Glycine max LOC100819758 (L-ascorbate oxidase) [I1MR46]

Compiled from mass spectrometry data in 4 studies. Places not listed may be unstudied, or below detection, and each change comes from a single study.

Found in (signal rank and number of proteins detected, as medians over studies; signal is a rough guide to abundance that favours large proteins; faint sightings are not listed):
radicle  #490 of 3100 (1 study)
leaf  #950 of 4500 (2 studies, 900 to 1000)
root  #1200 of 5500 (1 study)